## Mouse embryonic stem cell nuclear proteins captured by recombinant Klf2 bait compared with bait-free control beads

Klf2 is a Krüppel-like zinc-finger transcription factor that helps maintain the embryonic stem cell gene expression program, partly by recruiting cofactors. Recombinant Klf2 was made in Sf9 insect cells, immobilised on beads and incubated with nuclear extract from mouse embryonic stem cells. Beads without the Klf2 bait served as the control. Proteins retained on each set of beads were identified by label-free mass spectrometry.

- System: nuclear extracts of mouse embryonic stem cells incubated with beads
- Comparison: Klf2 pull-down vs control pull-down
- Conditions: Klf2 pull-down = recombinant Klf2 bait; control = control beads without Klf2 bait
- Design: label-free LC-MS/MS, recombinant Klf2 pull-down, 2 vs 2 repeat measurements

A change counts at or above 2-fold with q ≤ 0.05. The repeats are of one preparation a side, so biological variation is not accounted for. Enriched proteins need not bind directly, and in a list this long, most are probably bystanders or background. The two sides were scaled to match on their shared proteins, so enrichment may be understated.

Of 1391 proteins compared, 228 were enriched.

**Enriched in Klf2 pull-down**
gene name	description	fold	consistent replicates
Crebbp	Histone lysine acetyltransferase CREBBP	160x	2/2
Pa2g4	Proliferation-associated protein 2G4	140x	2/2
Ep300	Histone acetyltransferase p300	73x	2/2
Pak1ip1	p21-activated protein kinase-interacting protein 1	60x	2/2
P3h1	Prolyl 3-hydroxylase 1	28x	2/2
Mthfd1	C-1-tetrahydrofolate synthase, cytoplasmic	27x	2/2
Nono	Non-POU domain-containing octamer-binding protein	14x	2/2
Rbm45	RNA-binding protein 45	12x	2/2
Kdm6a	Lysine-specific demethylase 6A	11x	2/2
Cnot1	CCR4-NOT transcription complex subunit 1	11x	2/2
Sfpq	Splicing factor, proline- and glutamine-rich	10x	2/2
Rpl30	Large ribosomal subunit protein eL30	6.7x	2/2
Larp4	La-related protein 4	6.5x	2/2
Zfx	Zinc finger X-chromosomal protein	6.4x	2/2
Csnk1e/Csnk1d	Casein kinase I isoform epsilon	6.4x	2/2
Ctnnbl1	Beta-catenin-like protein 1	6.4x	2/2
G3bp2	Ras GTPase-activating protein-binding protein 2	6.3x	2/2
Rpl35	Large ribosomal subunit protein uL29	6.2x	2/2
Znf207	BUB3-interacting and GLEBS motif-containing protein ZNF207	5.8x	2/2
Rps23	Small ribosomal subunit protein uS12	5.7x	2/2
Rpl19	Large ribosomal subunit protein eL19	5.6x	2/2
Fxr1	RNA-binding protein FXR1	5.4x	2/2
Rpl36a	Large ribosomal subunit protein eL42	5.3x	2/2
Nsun5	28S rRNA (cytosine-C(5))-methyltransferase	5.3x	2/2
Rpl18	Large ribosomal subunit protein eL18	5.2x	2/2
Ctcf	Transcriptional repressor CTCF	5.2x	2/2
Ercc3	General transcription and DNA repair factor IIH helicase/translocase subunit XPB	5.1x	2/2
Trim24	Transcription intermediary factor 1-alpha	5.1x	2/2
Cdk1	Cyclin-dependent kinase 1	5x	2/2
Rpl8	Large ribosomal subunit protein uL2	4.8x	2/2
Ap2m1	AP-2 complex subunit mu	4.7x	2/2
Rpl10/Rpl10l	Large ribosomal subunit protein uL16	4.7x	2/2
Frg1	Protein FRG1	4.6x	2/2
Znf568	Zinc finger protein 568	4.5x	2/2
Rpl27	Large ribosomal subunit protein eL27	4.5x	2/2
Rack1	Small ribosomal subunit protein RACK1	4.5x	2/2
Lyar	Cell growth-regulating nucleolar protein	4.5x	2/2
Rpl7a	Large ribosomal subunit protein eL8	4.4x	2/2
Hnrnpa0	Heterogeneous nuclear ribonucleoprotein A0	4.4x	2/2
Hnrnpa1	Heterogeneous nuclear ribonucleoprotein A1	4.4x	2/2
Hmgb2	High mobility group protein B2	4.4x	2/2
Dnmt1	DNA (cytosine-5)-methyltransferase 1	4.3x	2/2
Plk1	Serine/threonine-protein kinase PLK1	4.3x	2/2
Rpl9	Large ribosomal subunit protein uL6	4.2x	2/2
Ddx47	Probable ATP-dependent RNA helicase DDX47	4.2x	2/2
Ewsr1	RNA-binding protein EWS	4.2x	2/2
Ddx49	Probable ATP-dependent RNA helicase DDX49	4.2x	2/2
Zfp64	Zinc finger protein 64	4.2x	2/2
Hp1bp3	Heterochromatin protein 1-binding protein 3	4.2x	2/2
Eri1	3'-5' exoribonuclease 1	4.2x	2/2
Cdk13	Cyclin-dependent kinase 13	4.2x	2/2
Clasp2	CLIP-associating protein 2	4.2x	2/2
Rps26	Small ribosomal subunit protein eS26	4.1x	2/2
Srfbp1	Serum response factor-binding protein 1	4.1x	2/2
Q5XFZ0	UPF0711 protein C18orf21 homolog	4.1x	2/2
Ddx5	Probable ATP-dependent RNA helicase DDX5	4.1x	2/2
Baz1a	Bromodomain adjacent to zinc finger domain protein 1A	4x	2/2
Ap2b1	AP-2 complex subunit beta	3.9x	2/2
Cnot8	CCR4-NOT transcription complex subunit 8	3.9x	2/2
Trmt1l	tRNA (guanine(27)-N(2))-dimethyltransferase	3.8x	2/2
Rpl3	Large ribosomal subunit protein uL3	3.8x	2/2
Rpl11	Large ribosomal subunit protein uL5	3.8x	2/2
Strbp	Spermatid perinuclear RNA-binding protein	3.8x	2/2
Impdh2	Inosine-5'-monophosphate dehydrogenase 2	3.8x	2/2
Ccnb1	G2/mitotic-specific cyclin-B1	3.8x	2/2
Rpl22	Large ribosomal subunit protein eL22	3.7x	2/2
Rpl23a	Large ribosomal subunit protein uL23	3.7x	2/2
Rpp40	Ribonuclease P protein subunit p40	3.7x	2/2
Psip1	PC4 and SFRS1-interacting protein	3.7x	2/2
Rpp25	Ribonuclease P protein subunit p25	3.7x	2/2
Cand1	Cullin-associated NEDD8-dissociated protein 1	3.7x	2/2
Rpl27a	Large ribosomal subunit protein uL15	3.6x	2/2
Bub3	Mitotic checkpoint protein BUB3	3.6x	2/2
Rpl26	Large ribosomal subunit protein uL24	3.6x	2/2
Nsun2	RNA cytosine C(5)-methyltransferase NSUN2	3.6x	2/2
Ddx17	Probable ATP-dependent RNA helicase DDX17	3.6x	2/2
Gtf2h2	General transcription factor IIH subunit 2	3.5x	2/2
Mrps9	Small ribosomal subunit protein uS9m	3.5x	2/2
Rpl10a	Large ribosomal subunit protein uL1	3.5x	2/2
Abt1	Activator of basal transcription 1	3.5x	2/2
Rpl12	Large ribosomal subunit protein uL11	3.4x	2/2
Srpk1	SRSF protein kinase 1	3.4x	2/2
Gtf2e2	General transcription factor IIE subunit 2	3.4x	2/2
Rbm14	RNA-binding protein 14	3.4x	2/2
Rfx2	DNA-binding protein RFX2	3.4x	2/2
Rps5	Small ribosomal subunit protein uS7	3.3x	2/2
Ap2a1	AP-2 complex subunit alpha-1	3.3x	2/2
Elavl1	ELAV-like protein 1	3.3x	2/2
Zswim3	Zinc finger SWIM domain-containing protein 3	3.3x	2/2
Maz	Myc-associated zinc finger protein	3.2x	2/2
Mrto4	mRNA turnover protein 4 homolog	3.2x	2/2
Snrpc	U1 small nuclear ribonucleoprotein C	3.2x	2/2
Mybbp1a	Myb-binding protein 1A	3.2x	2/2
Rpl4	Large ribosomal subunit protein uL4	3.2x	2/2
Csnk1a1	Casein kinase I isoform alpha	3.2x	2/2
Ptges2	Prostaglandin E synthase 2	3.2x	2/2
Ddx56	Probable ATP-dependent RNA helicase DDX56	3.1x	2/2
Jarid2	Protein Jumonji	3.1x	2/2
Snrnp70	U1 small nuclear ribonucleoprotein 70 kDa	3.1x	2/2
Klf4	Krueppel-like factor 4	3x	2/2
Adar	Double-stranded RNA-specific adenosine deaminase	3x	2/2
Prrc2a	Protein PRRC2A	3x	2/2
Thap11	THAP domain-containing protein 11	3x	2/2
Nxf1	Nuclear RNA export factor 1	3x	2/2
Ap2s1	AP-2 complex subunit sigma	3x	2/2
Scaf8	SR-related and CTD-associated factor 8	3x	2/2
Zbtb17	Zinc finger and BTB domain-containing protein 17	2.9x	2/2
Rpl31	Large ribosomal subunit protein eL31	2.9x	2/2
Ap2a2	AP-2 complex subunit alpha-2	2.9x	2/2
Znf385a	Zinc finger protein 385A	2.9x	2/2
Kif20a	Kinesin-like protein KIF20A	2.8x	2/2
Ddx18	ATP-dependent RNA helicase DDX18	2.8x	2/2
Psrc1	Proline/serine-rich coiled-coil protein 1	2.8x	2/2
Pop4	Ribonuclease P protein subunit p29	2.8x	2/2
Gcn1	Stalled ribosome sensor GCN1	2.8x	2/2
Tcof1	Treacle protein	2.8x	2/2
Spats2	Spermatogenesis-associated serine-rich protein 2	2.8x	2/2
Puf60	Poly(U)-binding-splicing factor PUF60	2.8x	2/2
Ybx3	Y-box-binding protein 3	2.7x	2/2
Trim71	E3 ubiquitin-protein ligase TRIM71	2.7x	2/2
Rps9	Small ribosomal subunit protein uS4	2.7x	2/2
Smarca5	SWI/SNF-related matrix-associated actin-dependent regulator of chromatin subfamily A member 5	2.7x	2/2
Eif3m	Eukaryotic translation initiation factor 3 subunit M	2.7x	2/2
Gtf2h3	General transcription factor IIH subunit 3	2.7x	2/2
Trip12	E3 ubiquitin-protein ligase TRIP12	2.7x	2/2
Fiz1	Flt3-interacting zinc finger protein 1	2.7x	2/2
Zfp292	Zinc finger protein 292	2.7x	2/2
Top2b	DNA topoisomerase 2-beta	2.6x	2/2
Nop2	28S rRNA (cytosine-C(5))-methyltransferase	2.6x	2/2
Cecr2	Chromatin remodeling regulator CECR2	2.6x	2/2
Srbd1	S1 RNA-binding domain-containing protein 1	2.6x	2/2
Pwwp3a	PWWP domain-containing DNA repair factor 3A	2.6x	2/2
Rpl35a	Large ribosomal subunit protein eL33	2.6x	2/2
H1-5	Histone H1.5	2.6x	2/2
Cdk9	Cyclin-dependent kinase 9	2.5x	2/2
Orc6	Origin recognition complex subunit 6	2.5x	2/2
Znf346	Zinc finger protein 346	2.5x	2/2
Aurkc	Aurora kinase C	2.5x	2/2
Wdr76	WD repeat-containing protein 76	2.5x	2/2
Rpl37a	Large ribosomal subunit protein eL43	2.5x	2/2
Grwd1	Glutamate-rich WD repeat-containing protein 1	2.5x	2/2
Rest	RE1-silencing transcription factor	2.5x	2/2
Fus	RNA-binding protein FUS	2.5x	2/2
Srek1	Splicing regulatory glutamine/lysine-rich protein 1	2.5x	2/2
Rpl17	Large ribosomal subunit protein uL22	2.5x	2/2
Hnrnpd	Heterogeneous nuclear ribonucleoprotein D0	2.5x	2/2
Incenp	Inner centromere protein	2.4x	2/2
Hnrnpa2b1	Heterogeneous nuclear ribonucleoproteins A2/B1	2.4x	2/2
Pcgf1	Polycomb group RING finger protein 1	2.4x	2/2
Cpsf6	Cleavage and polyadenylation specificity factor subunit 6	2.4x	2/2
Znf710	Zinc finger protein 710	2.4x	2/2
Ncl	Nucleolin	2.4x	2/2
Aebp2	Zinc finger protein AEBP2	2.4x	2/2
Rbm39	RNA-binding protein 39	2.4x	2/2
Rpl15	Large ribosomal subunit protein eL15	2.4x	2/2
Rbm27	RNA-binding protein 27	2.3x	2/2
Ccnt2	Cyclin-T2	2.3x	2/2
Cpsf7	Cleavage and polyadenylation specificity factor subunit 7	2.3x	2/2
Myef2	Myelin expression factor 2	2.3x	2/2
Khdrbs1	KH domain-containing, RNA-binding, signal transduction-associated protein 1	2.3x	2/2
Cdc73	Parafibromin	2.3x	2/2
Igf2bp1	Insulin-like growth factor 2 mRNA-binding protein 1	2.3x	2/2
Zswim1	Zinc finger SWIM domain-containing protein 1	2.3x	2/2
Nip7	60S ribosome subunit biogenesis protein NIP7 homolog	2.3x	2/2
Eed	Polycomb protein EED	2.2x	2/2
Znf148	Zinc finger protein 148	2.2x	2/2
H1-2	Histone H1.2	2.2x	2/2
Baz2a	Bromodomain adjacent to zinc finger domain protein 2A	2.2x	2/2
Hnrnpa3	Heterogeneous nuclear ribonucleoprotein A3	2.2x	2/2
Med7	Mediator of RNA polymerase II transcription subunit 7	2.2x	2/2
Hells	Lymphocyte-specific helicase	2.2x	2/2
Rbm15	RNA-binding protein 15	2.2x	2/2
Drosha	Ribonuclease 3	2.2x	2/2
Luc7l	Putative RNA-binding protein Luc7-like 1	2.2x	2/2
Pspc1	Paraspeckle component 1	2.2x	2/2
Rpl23	Large ribosomal subunit protein uL14	2.2x	2/2
Hnrnpab	Heterogeneous nuclear ribonucleoprotein A/B	2.2x	2/2
Kat8	Histone acetyltransferase KAT8	2.2x	2/2
Zfr	Zinc finger RNA-binding protein	2.2x	2/2
Ddx24	ATP-dependent RNA helicase DDX24	2.2x	2/2
Rpl38	Large ribosomal subunit protein eL38	2.2x	2/2
Senp1	Sentrin-specific protease 1	2.2x	2/2
Orc2	Origin recognition complex subunit 2	2.2x	2/2
Orc4	Origin recognition complex subunit 4	2.2x	2/2
Aurkb	Aurora kinase B	2.1x	2/2
Ftsj3	pre-rRNA 2'-O-ribose RNA methyltransferase FTSJ3	2.1x	2/2
Tuba3a	Tubulin alpha-3 chain	2.1x	2/2
Rpl24	Large ribosomal subunit protein eL24	2.1x	2/2
Bacc1	BPTF-associated chromatin complex component 1	2.1x	2/2
Dimt1	Dimethyladenosine transferase	2.1x	2/2
Tet2	Methylcytosine dioxygenase TET2	2.1x	2/2
Shprh	E3 ubiquitin-protein ligase SHPRH	2.1x	2/2
Kat2b	Histone acetyltransferase KAT2B	2.1x	2/2
Zscan21	Zinc finger and SCAN domain-containing protein 21	2.1x	2/2
Sf1	Splicing factor 1	2x	2/2
Rpp38	Ribonuclease P protein subunit p38	2x	2/2
Krr1	KRR1 small subunit processome component homolog	2x	2/2
Dido1	Death-inducer obliterator 1	2x	2/2
Hnrnpl	Heterogeneous nuclear ribonucleoprotein L	2x	2/2

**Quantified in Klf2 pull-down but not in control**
gene	name	replicates detected
Ckap5	Cytoskeleton-associated protein 5	2/2
Rpl18a	Large ribosomal subunit protein eL20	2/2
Pdap1	28 kDa heat- and acid-stable phosphoprotein	2/2
Plekhh1	Pleckstrin homology domain-containing family H member 1	2/2
Rfx1	MHC class II regulatory factor RFX1	2/2
Eif6	Eukaryotic translation initiation factor 6	2/2
D8Ertd738e	Leydig cell tumor 10 kDa protein homolog	2/2
Serbp1	SERPINE1 mRNA-binding protein 1	2/2
Hecw2	E3 ubiquitin-protein ligase HECW2	2/2
Phf6	PHD finger protein 6	2/2
Ubr4	E3 ubiquitin-protein ligase UBR4	2/2
Dyrk1a	Dual specificity tyrosine-phosphorylation-regulated kinase 1A	2/2
Rsbn1	Lysine-specific demethylase 9	2/2
Ect2	Protein ECT2	2/2
Riox2	Ribosomal oxygenase 2	2/2
Epop	Elongin BC and Polycomb repressive complex 2-associated protein	2/2
Msi1	RNA-binding protein Musashi homolog 1	2/2
Usp22	Ubiquitin carboxyl-terminal hydrolase 22	2/2
Cirbp	Cold-inducible RNA-binding protein	2/2
Hspa2	Heat shock-related 70 kDa protein 2	2/2
Gtf2h1	General transcription factor IIH subunit 1	2/2
Ppib	Peptidyl-prolyl cis-trans isomerase B	2/2
Rbms1	RNA-binding motif, single-stranded-interacting protein 1	2/2
Acad8	Isobutyryl-CoA dehydrogenase, mitochondrial	2/2
Znf746	Zinc finger protein 746	2/2
Mrps5	Small ribosomal subunit protein uS5m	2/2
Klf3	Krueppel-like factor 3	2/2
Cwf19l2	CWF19-like protein 2	2/2
Pop5	Ribonuclease P/MRP protein subunit POP5	2/2

The acetyltransferases Crebbp and Ep300, previously reported Klf2 coactivators, are among the most strongly enriched proteins, alongside Pa2g4, the paraspeckle proteins Nono and Sfpq, and the demethylase Kdm6a. Several ribosomal proteins are also moderately enriched and may be bound indirectly through RNA, not specifically. Because the bait meets the extract in a tube, enriched proteins can be indirect binders and need not interact with Klf2 inside cells. The two replicates per condition are technical repeats, not independent biological samples.